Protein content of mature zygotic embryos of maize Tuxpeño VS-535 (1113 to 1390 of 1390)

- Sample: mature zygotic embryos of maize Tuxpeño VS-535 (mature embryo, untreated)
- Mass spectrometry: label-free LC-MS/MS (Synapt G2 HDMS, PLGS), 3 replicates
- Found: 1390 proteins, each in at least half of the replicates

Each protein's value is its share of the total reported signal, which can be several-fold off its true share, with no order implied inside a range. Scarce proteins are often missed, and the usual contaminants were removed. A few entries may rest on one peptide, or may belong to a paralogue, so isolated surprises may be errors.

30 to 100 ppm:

| gene or accession | protein id | description |
| --- | --- | --- |
| A0A1X8FXB2 | A0A1X8FXB2 | Uncharacterized protein |
| ACT1 | P02582 | Actin-1 |
| ACT7_5 | A0A3L6ETF5 | Actin-7 |
| ALDH2B7 | A0A3L6DGA5 | Aldehyde dehydrogenase family 2 member B7_ mitochondrial |
| ALDH6B2 | A0A3L6DZX4 | Methylmalonate-semialdehyde dehydrogenase [acylating]_ mitochondrial |
| ALDR_1 | A0A3L6FTS7 | Aldose reductase |
| Ann6 | B4FHT1 | Annexin |
| ASP5 | A0A3L6EH15 | Aspartate aminotransferase_ chloroplastic |
| ASPR_0 | A0A317Y4X5 | Phytepsin |
| At5g23430_4 | A0A317YAX7 | Katanin p80 WD40 repeat-containing subunit B1 |
| At5g47720 | A0A3L6DAD5 | Putative acetyl-CoA acetyltransferase_ cytosolic 2 |
| B4F8E0 | B4F8E0 | CCT-beta |
| B4FB39 | B4FB39 | S10_plectin domain-containing protein |
| B4FCE2 | B4FCE2 | Triosephosphate isomerase, chloroplastic |
| B4FCY0 | B4FCY0 | Elongation factor 1-gamma 2 |
| B4FDF4 | B4FDF4 | Triosephosphate isomerase, chloroplastic |
| B4FP43 | B4FP43 | 2-oxoacid_dh domain-containing protein |
| B4FRW7 | B4FRW7 | Ribosomal_L7Ae domain-containing protein |
| B4FWQ0 | B4FWQ0 | Dihydrolipoamide acetyltransferase component of pyruvate dehydrogenase complex |
| B4G1E1 | B4G1E1 | Actin-1 |
| B6SHF0 | B6SHF0 | 14-3-3-like protein |
| B6SHK4 | B6SHK4 | 14-3-3-like protein |
| B6SJS2 | B6SJS2 | Protein Z |
| B6STH5 | B6STH5 | Phosphoglycerate kinase |
| B6T6W0 | B6T6W0 | 40S ribosomal protein S23 |
| B6T8E7 | B6T8E7 | 40S ribosomal protein S10 |
| B6T8L0 | B6T8L0 | 40S ribosomal protein S9 |
| B6T8L8 | B6T8L8 | Uridine 5-monophosphate synthase |
| B6T8R3 | B6T8R3 | 40S ribosomal protein S10 |
| B6T8T5 | B6T8T5 | 3-oxoacyl-reductase |
| B6T8X5 | B6T8X5 | T-complex protein 1 subunit beta |
| B6T9J4 | B6T9J4 | Aspartate aminotransferase |
| B6TI93 | B6TI93 | 40S ribosomal protein S23 |
| B6TJV4 | B6TJV4 | 14-3-3-like protein A |
| B6TQN7 | B6TQN7 | 60S acidic ribosomal protein P1 |
| B6TS19 | B6TS19 | 36.4 kDa proline-rich protein |
| B6UG30 | B6UG30 | Triosephosphate isomerase |
| B7ZY42 | B7ZY42 | hydroperoxide dehydratase |
| B8A052 | B8A052 | Tubulin_C domain-containing protein |
| BIO2_0 | A0A317YJZ7 | Biotin synthase |
| C0HE21 | C0HE21 | KH type-2 domain-containing protein |
| C0HIV2 | C0HIV2 | SHMT domain-containing protein |
| C0P313 | C0P313 | S10_plectin domain-containing protein |
| C0P4F7 | C0P4F7 | KH type-2 domain-containing protein |
| C0PBG2 | C0PBG2 | Uncharacterized protein |
| C0PCC4 | C0PCC4 | Ribosomal_S5_C domain-containing protein |
| C0PLD2 | C0PLD2 | Proteasome subunit beta |
| C0PMV5 | C0PMV5 | Hydrophob_seed domain-containing protein |
| C0PPD4 | C0PPD4 | S5 DRBM domain-containing protein |
| C4J602 | C4J602 | hydroperoxide dehydratase |
| C4J880 | C4J880 | S5 DRBM domain-containing protein |
| C4J988 | C4J988 | 40S ribosomal protein S3a |
| C5IHE3 | C5IHE3 | Truncated cytosolic orthophosphate dikinase |
| CAPP1 | A0A3L6DPS1 | Phosphoenolpyruvate carboxylase_ housekeeping isozyme |
| CAT2_2 | A0A317YG83 | Catalase |
| CCT2_3 | A0A3L6FD59 | T-complex protein 1 subunit beta |
| CDKF-2_26 | A0A3L6ER43 | Putative cyclin-dependent kinase F-2 |
| CLPB2_1 | A0A3L6DAN2 | Chaperone protein ClpB2_ chloroplastic |
| CYP72A14_5 | A0A3L6DUW9 | Cytochrome P450 72A14 |
| CYP74A2_0 | A0A3L6DD69 | Allene oxide synthase 2 |
| ENO1_7 | A0A3L6EAS5 | Enolase 1 |
| FGENESH_26 | A0A1P8YYJ9 | Thiolase |
| GF14A_0 | A0A3L6EXN2 | 14-3-3-like protein GF14-A |
| GF14C_1 | A0A3L6EV01 | 14-3-3-like protein GF14-C |
| GF14C_4 | A0A3L6E947 | 14-3-3-like protein GF14-C |
| GF14D_5 | A0A3L6GAU8 | 14-3-3-like protein GF14-D |
| GLYI-11_1 | A0A3L6F451 | Lactoylglutathione lyase |
| GST4 | P46420 | Glutathione S-transferase 4 |
| GST4_0 | A0A3L6GD51 | Glutathione S-transferase 4 |
| GST5 | O24595 | Glutathione transferase |
| GSTU1_1 | A0A317Y1J7 | Putative glutathione S-transferase GSTU1 |
| LEA34_1 | A0A317Y5J2 | Late embryogenesis abundant protein D-34 |
| LEA34_2 | A0A317Y2P9 | Late embryogenesis abundant protein D-34 |
| LOC100193000 | A0A1D6ETY2 | Triose phosphate isomerase2 |
| LOC100193455 | A0A1D6QEU9 | Nuclear-pore anchor |
| LOC100194112 | B4FHH2 | 40S ribosomal protein S3-1 |
| LOC100194265 | B6SNQ7 | 40S ribosomal protein S16 |
| LOC100272558 | B4FPA0 | Alpha/beta-Hydrolases superfamily protein |
| LOC100273676 | B4FWX5 | Dihydroxy-acid dehydratase chloroplastic |
| LOC100274311 | B4G066 | Methylmalonate-semialdehyde dehydrogenase [acylating] mitochondrial |
| LOC100274506 | A0A1D6H8U6 | 3-oxoacyl-[acyl-carrier-protein] reductase chloroplastic |
| LOC100280631 | B4G1Q6 | SERPIN domain-containing protein |
| LOC100282598 | B6T9C0 | Vacuolar proton pump subunit B |
| LOC100282819 | B4FUB4 | 60S acidic ribosomal protein P1 |
| LOC100282862 | B6T7B2 | 40S ribosomal protein S9 |
| LOC100283140 | B4FT23 | 14-3-3-like protein |
| LOC100283215 | B6TFS9 | 14-3-3-like protein A |
| LOC100284598 | B6TVG1 | Malic enzyme |
| LOC100285944 | B6UC34 | Glutaminyl-tRNA synthetase |
| LOC100286284 | B6UH67 | Late embryogenesis abundant protein D-34 |
| LOC100286294 | A0A1D6LPF3 | 40S ribosomal protein S14 |
| LOC100286306 | B6UHI4 | Vacuolar proton pump subunit B |
| LOC100286342 | B4FRQ7 | Proteasome subunit beta |
| LOC100286371 | B6UIJ6 | 60S ribosomal protein L13 |
| LOC100304167 | B6TNW4 | Acyl carrier protein |
| LOC100381287 | B6SRG7 | Histone H3 |
| LOC100383062 | C0PCQ6 | 40S ribosomal protein S2-1 |
| LOC100384708 | K7VCJ9 | Phosphoenolpyruvate carboxylase 3 |
| LOC101027156 | B4FBY5 | 40S ribosomal protein S23 |
| LOC103632974 | A0A1D6I845 | Proteasome subunit beta |
| LOC103635691 | A0A1D6FQN8 | Malic enzyme |
| LOC103636567 | A0A1D6K5Y7 | Chaperone protein ClpB3 chloroplastic |
| LOC103641586 | A0A1D6KIE7 | 60S ribosomal protein L12-3 |
| LOC541818 | B4FMS7 | Mitochondrial prohibitin complex protein 2 |
| LOC542384 | B6SI37 | Embryo specific protein1 |
| LOC542719 | B6T361 | 60S acidic ribosomal protein P1 |
| LOC542734 | A0A1D6L6U6 | Glutathione transferase5 |
| LOC732806 | A0A1D6NYF1 | Restorer of fertility2 |
| MAOX_2 | A0A3L6DW18 | Malic enzyme |
| me | O50015 | Malic enzyme |
| ME6_3 | A0A3L6EHA2 | NADP-dependent malic enzyme_ chloroplastic |
| ME6_6 | A0A3L6DQ96 | NADP-dependent malic enzyme_ chloroplastic |
| Os12g0616900_1 | A0A317Y972 | Pyruvate dehydrogenase E1 component subunit beta |
| P19950 | P19950 | Small ribosomal subunit protein uS11z |
| P46517 | P46517 | Late embryogenesis abundant protein EMB564 |
| PBF1_0 | A0A3L6DX29 | Proteasome subunit beta type-1 |
| PBF1_2 | A0A3L6FRY2 | Proteasome subunit beta |
| PDC2_0 | A0A3L6DY64 | Pyruvate decarboxylase 2 |
| PHB1 | Q9M589 | Prohibitin |
| PHB4 | Q9M586 | Prohibitin |
| PMGI_0 | A0A317Y404 | 2_3-bisphosphoglycerate-independent phosphoglycerate mutase |
| PMGI_1 | A0A317YH15 | 2_3-bisphosphoglycerate-independent phosphoglycerate mutase |
| PRO4 | O22655 | Profilin-4 |
| PRO5 | Q9FR39 | Profilin-5 |
| PRP | Q41848 | 36.4 kDa proline-rich protein |
| Q43864 | Q43864 | Annexin |
| Q5G1U0 | Q5G1U0 | Malic enzyme |
| Q5XPI0 | Q5XPI0 | Putative 14-3-3 protein |
| Q6B7Q9 | Q6B7Q9 | RuBisCo subunit binding-protein beta subunit |
| Q9XHH0 | Q9XHH0 | Acetoacetyl CoA thiolase |
| rf1-C1-g4 | G2XK63 | T-complex protein 1 subunit beta |
| RPL6_3 | A0A3L6FVW2 | 60S ribosomal protein L6 |
| RPP1A | P52855 | Large ribosomal subunit protein P1 |
| RPP1A_0 | A0A3L6EFW1 | 60S acidic ribosomal protein P1 |
| RPS10-2_3 | A0A3L6G8C0 | 40S ribosomal protein S10-2 |
| RPS16A_1 | A0A3L6G249 | 40S ribosomal protein S16 |
| RPS16A_3 | A0A3L6FDU2 | 40S ribosomal protein S16 |
| RPS23_0 | A0A3L6DPH1 | 40S ribosomal protein S23 |
| RPS2D_0 | A0A3L6EKY2 | 40S ribosomal protein S2-4 |
| RPS2D_1 | A0A3L6E3A4 | 40S ribosomal protein S2-4 |
| RPS3C_1 | A0A3L6DYG9 | 40S ribosomal protein S3-3 |
| RPS9C_0 | A0A3L6FBD2 | 40S ribosomal protein S9-2 |
| RPT4B_1 | A0A3L6EGV9 | 26S protease regulatory subunit S10B B |
| RS141_2 | A0A3L6EBC8 | 40S ribosomal protein S14 |
| RS141_4 | A0A3L6EA39 | 40S ribosomal protein S14 |
| sh1 | D2IQA1 | Sucrose synthase |
| Sh2 | J7H390 | Glucose-1-phosphate adenylyltransferase |
| SHM4_5 | A0A317YHR7 | Serine hydroxymethyltransferase |
| tal_0 | A0A3L6FL29 | Transaldolase |
| TPIC_4 | A0A3L6FWK0 | Triosephosphate isomerase_ chloroplastic |
| TPI_4 | A0A3L6E6B2 | Triosephosphate isomerase_ cytosolic |
| TPRP-F1_1 | A0A3L6DBS0 | Proline-rich protein |
| TUBA5_1 | A0A3L6EZ61 | Tubulin alpha chain |
| TUBB1_2 | A0A3L6GCI7 | Tubulin beta-1 chain |
| UGD2 | A0A317YI32 | UDP-glucose 6-dehydrogenase |
| UGP2_4 | A0A3L6D8M0 | UTP--glucose-1-phosphate uridylyltransferase 2 |
| UGPA_2 | A0A3L6GDX8 | UTP--glucose-1-phosphate uridylyltransferase |
| UMPS1_1 | A0A3L6DLJ0 | Orotidine 5'-phosphate decarboxylase |
| VATB1_1 | A0A3L6E933 | Vacuolar proton pump subunit B |
| Z138B04_Z333J11.16 | Q7FS90 | Putative aldose reductase-related protein |
| ZEAMMB73_Zm00001d001978 | A0A1D6DVA6 | MAP3K epsilon protein kinase 1 |
| ZEAMMB73_Zm00001d003298 | A0A1D6E8G3 | Actin-7 |
| ZEAMMB73_Zm00001d003672 | A0A1D6EAS0 | 40S ribosomal protein S10-1 |
| ZEAMMB73_Zm00001d006085 | A0A1D6ESS7 | Proteasome subunit beta type |
| ZEAMMB73_Zm00001d006296 | A0A1D6EUI9 | Valine--tRNA ligase mitochondrial 1 |
| ZEAMMB73_Zm00001d006820 | A0A1D6F125 | UDP-arabinopyranose mutase 3 |
| ZEAMMB73_Zm00001d008846 | A0A1D6FGA9 | Glutaminyl-tRNA synthetase |
| ZEAMMB73_Zm00001d009127 | A0A1D6FHT8 | ATP-citrate synthase beta chain protein 2 |
| ZEAMMB73_Zm00001d010084 | A0A1D6FP47 | ATP-dependent DNA helicase |
| ZEAMMB73_Zm00001d010358 | A0A1D6FQN6 | Malic enzyme |
| ZEAMMB73_Zm00001d011129 | A0A1D6FWR4 | Tubulin alpha chain |
| ZEAMMB73_Zm00001d011213 | A0A1D6FXZ7 | Protein ROOT HAIR DEFECTIVE 3 homolog |
| ZEAMMB73_Zm00001d011855 | A0A1D6G4I8 | Putative ADP-ribosylation factor GTPase-activating protein AGD11 |
| ZEAMMB73_Zm00001d012702 | A0A1D6GB94 | Phosphoenolpyruvate carboxylase 3 |
| ZEAMMB73_Zm00001d012764 | A0A1D6GCA1 | Malic enzyme |
| ZEAMMB73_Zm00001d012978 | B4FMD3 | 40S ribosomal protein S23-2 |
| ZEAMMB73_Zm00001d013737 | A0A1D6GLS4 | Serpin-Z1 |
| ZEAMMB73_Zm00001d013751 | A0A1D6GLV8 | UDP-arabinopyranose mutase 3 |
| ZEAMMB73_Zm00001d014000 | A0A1D6GPC5 | Putative UDP-arabinopyranose mutase 5 |
| ZEAMMB73_Zm00001d016508 | A0A1D6H8D7 | Actin-7 |
| ZEAMMB73_Zm00001d016605 | A0A1Q1A3L9 | Actin-7 |
| ZEAMMB73_Zm00001d017567 | A0A1D6HFQ3 | Chaperonin 60 subunit beta 2 chloroplastic |
| ZEAMMB73_Zm00001d017830 | A0A1D6HI51 | Pyrophosphate--fructose 6-phosphate 1-phosphotransferase subunit alpha 2 |
| ZEAMMB73_Zm00001d018090 | A0A1D6HKP7 | Annexin |
| ZEAMMB73_Zm00001d018386 | C4J030 | Aspartate aminotransferase chloroplastic |
| ZEAMMB73_Zm00001d019054 | A0A1D6HUQ3 | Methylmalonate-semialdehyde dehydrogenase [acylating] mitochondrial |
| ZEAMMB73_Zm00001d019635 | A0A1D6HZE0 | Actin-7 |
| ZEAMMB73_Zm00001d021051 | A0A1D6I846 | Proteasome subunit beta type |
| ZEAMMB73_Zm00001d024115 | A0A1D6IXP4 | ATP-dependent DNA helicase |
| ZEAMMB73_Zm00001d024839 | C0P5U8 | Glutathione S-transferase2 |
| ZEAMMB73_Zm00001d025413 | B4FSW0 | 40S ribosomal protein S10-1 |
| ZEAMMB73_Zm00001d025591 | A0A1D6J813 | 60S ribosomal protein L6 |
| ZEAMMB73_Zm00001d027591 | A0A1D6JN82 | Uncharacterized protein |
| ZEAMMB73_Zm00001d029416 | A0A1D6K4Z6 | Putative acetyl-CoA acetyltransferase cytosolic 2 |
| ZEAMMB73_Zm00001d030183 | A0A1D6KAV3 | 40S ribosomal protein S4-3 |
| ZEAMMB73_Zm00001d030859 | A0A1D6KEP0 | Serine hydroxymethyltransferase |
| ZEAMMB73_Zm00001d031688 | A0A1D6KKP0 | Putative 14-3-3 protein |
| ZEAMMB73_Zm00001d031727 | A0A1D6KL28 | Sorbitol dehydrogenase |
| ZEAMMB73_Zm00001d031929 | A0A1D6KMC8 | Dihydroxy-acid dehydratase chloroplastic |
| ZEAMMB73_Zm00001d032764 | A0A1D6KTV3 | Aspartic proteinase A1 |
| ZEAMMB73_Zm00001d034002 | A0A1D6L427 | Late embryogenesis abundant protein D-34 |
| ZEAMMB73_Zm00001d034593 | A0A1D6L945 | 14-3-3-like protein GF14 nu |
| ZEAMMB73_Zm00001d035557 | A0A1D6LH59 | Protein disulfide isomerase-like 1-2 |
| ZEAMMB73_Zm00001d035618 | A0A1D6LHK8 | Histone H2A |
| ZEAMMB73_Zm00001d036492 | A0A1D6LNQ1 | Tubulin alpha chain |
| ZEAMMB73_Zm00001d036567 | A0A1D6LPG6 | 40S ribosomal protein S14-3 |
| ZEAMMB73_Zm00001d036961 | K7W9V2 | Vacuolar proton pump subunit B |
| ZEAMMB73_Zm00001d037108 | A0A1D6LUH4 | 3-oxoacyl-[acyl-carrier-protein] synthase |
| ZEAMMB73_Zm00001d037152 | A0A1D6LUX6 | Enolase_N domain-containing protein |
| ZEAMMB73_Zm00001d037501 | A0A1D6LYA3 | 23-bisphosphoglycerate-independent phosphoglycerate mutase 1 |
| ZEAMMB73_Zm00001d037693 | A0A1D6LZR2 | Malic enzyme |
| ZEAMMB73_Zm00001d038579 | A0A1D6M7C2 | Phosphoglycerate kinase |
| ZEAMMB73_Zm00001d039106 | A0A1D6MDL2 | 40S ribosomal protein S12 |
| ZEAMMB73_Zm00001d040603 | A0A1D6MRM3 | ATP-citrate synthase beta chain protein 2 |
| ZEAMMB73_Zm00001d041756 | A0A1D6MY10 | 60S ribosomal protein L6 |
| ZEAMMB73_Zm00001d042088 | A0A1D6N1C9 | Uridine 5'-monophosphate synthase |
| ZEAMMB73_Zm00001d042282 | C0PC61 | Aldolase-type TIM barrel family protein |
| ZEAMMB73_Zm00001d043628 | A0A1D6NDP2 | Ketol-acid reductoisomerase chloroplastic |
| ZEAMMB73_Zm00001d044129 | A0A1D6NHY1 | Glucose-1-phosphate adenylyltransferase large subunit 1_ chloroplastic/amyloplastic |
| ZEAMMB73_Zm00001d045192 | K7VAA1 | Ribonucleoside-diphosphate reductase |
| ZEAMMB73_Zm00001d045455 | A0A1D6NW00 | Inositol-3-phosphate synthase isozyme 1 |
| ZEAMMB73_Zm00001d047302 | K7VD78 | Putative chaperone clbp family protein |
| ZEAMMB73_Zm00001d048021 | C0P4G2 | Allene oxide synthase1 |
| ZEAMMB73_Zm00001d049863 | A0A1D6PYG5 | Tubulin domain-containing protein |
| ZEAMMB73_Zm00001d050383 | A0A1D6Q1G1 | Dihydrolipoamide acetyltransferase component of pyruvate dehydrogenase complex |
| ZEAMMB73_Zm00001d051629 | A0A1D6Q8J4 | Pyrophosphate--fructose 6-phosphate 1-phosphotransferase subunit alpha 2 |
| ZEAMMB73_Zm00001d052796 | A0A1D6QK06 | 14-3-3-like protein A |
| ZEAMMB73_Zm00001d053308 | A0A1D6QNT3 | Uncharacterized protein |
| ZEAMMB73_Zm00001d053576 | A0A1D6QQD4 | Putative elongation factor 1-gamma 2 |
| Zm00014a_002433 | A0A3L6DLS4 | Uncharacterized protein |
| Zm00014a_008725 | A0A3L6D7T4 | Triosephosphate isomerase_ cytosolic |
| Zm00014a_010053 | A0A317Y180 | Dihydroxy-acid dehydratase_ chloroplastic |
| Zm00014a_012937 | A0A3L6F3I2 | Stem-specific protein TSJT1 |
| Zm00014a_014266 | A0A3L6DRS6 | ATP-citrate synthase beta chain protein 1 |
| Zm00014a_015566 | A0A3L6F0G0 | Dihydrolipoamide acetyltransferase component of pyruvate dehydrogenase complex |
| Zm00014a_017402 | A0A3L6DQQ8 | Inositol-3-phosphate synthase |
| Zm00014a_024933 | A0A3L6EUV6 | Serpin-ZXA |
| Zm00014a_029241 | A0A3L6DJ75 | Glutamine--tRNA ligase |
| Zm00014a_030509 | A0A3L6ER21 | Inositol-3-phosphate synthase |
| Zm00014a_034991 | A0A3L6DU23 | Protein ROOT HAIR DEFECTIVE 3 homolog |
| Zm00014a_035405 | A0A317YCQ1 | Acetyl-CoA acetyltransferase_ cytosolic 1 |
| Zm00014a_040739 | A0A3L6G1F7 | Transketolase_ chloroplastic |
| Zm00014a_044478 | A0A3L6FNH2 | ATP-citrate synthase beta chain protein 1 |

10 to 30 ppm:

| gene or accession | accession | protein |
| --- | --- | --- |
| ASPR_1 | A0A3L6D8Z9 | Phytepsin |
| B6SXV4 | B6SXV4 | Peroxisomal fatty acid beta-oxidation multifunctional protein |
| B6T8M9 | B6T8M9 | Mitochondrial prohibitin complex protein 2 |
| B6TCJ1 | B6TCJ1 | Mitochondrial prohibitin complex protein 2 |
| B6TS23 | B6TS23 | Protein Z |
| B6TXL9 | B6TXL9 | Pyruvate decarboxylase isozyme 1 |
| B6TXS9 | B6TXS9 | ATP synthase subunit gamma |
| C0HIN7 | C0HIN7 | ATP citrate synthase |
| C0PKE2 | C0PKE2 | 2-Hacid_dh domain-containing protein |
| C4IZK9 | C4IZK9 | Phosphoenolpyruvate carboxylase |
| CDC48D_0 | A0A3L6GC53 | Cell division control protein 48 D |
| FRK1 | Q6XZ79 | Fructokinase-1 |
| FRK1_1 | A0A3L6FDT5 | Fructokinase-1 |
| J7LI53 | J7LI53 | Ribosomal protein S16 |
| LECRK91_0 | A0A317Y9U7 | L-type lectin-domain containing receptor kinase IX.1 |
| LOC100283325 | B6TH42 | 60S ribosomal protein L9 |
| LOC100383209 | A0A1D6EUJ1 | Valine--tRNA ligase mitochondrial 1 |
| LOC103630050 | A0A1D6LYS4 | Aspartic proteinase A1 |
| LOC103634444 | A0A1D6IP62 | Pyruvate decarboxylase 2 |
| Os05g0567100_3 | A0A3L6EE35 | Aspartic proteinase oryzasin-1 |
| Os09g0520700_13 | A0A3L6EET4 | DEAD-box ATP-dependent RNA helicase 7 |
| PHB2 | Q9M588 | Prohibitin |
| RPL9_3 | A0A3L6EZP0 | 60S ribosomal protein L9 |
| RPS16A_2 | A0A3L6G502 | 40S ribosomal protein S16 |
| RPS9C_3 | A0A3L6D9Q6 | 40S ribosomal protein S9-2 |
| SSL10_3 | A0A3L6DSB7 | Protein STRICTOSIDINE SYNTHASE-LIKE 10 |
| ZEAMMB73_Zm00001d030591 | A0A1R3LXW2 | Enoyl-[acyl-carrier-protein] reductase |
| ZEAMMB73_Zm00001d035797 | A0A1D6LIU5 | DEAD-box ATP-dependent RNA helicase 7 |
| ZEAMMB73_Zm00001d042536 | A0A1D6N511 | Fructokinase1 |
| ZEAMMB73_Zm00001d045087 | A0A1D6NTJ5 | Aspartic proteinase A1 |
| ZEAMMB73_Zm00001d048091 | K7WFV1 | ATP synthase subunit gamma |
| ZEAMMB73_Zm00001d050920 | A0A1D6Q3V1 | 60S ribosomal protein L6 |
| ZEAMMB73_Zm00001d054084 | A0A1D6QV67 | 60S ribosomal protein L9-1 |
| Zm00014a_021369 | A0A3L6ERK6 | Peroxisomal fatty acid beta-oxidation multifunctional protein |
| Zm00014a_031481 | A0A3L6DJK8 | Pyruvate decarboxylase 1 |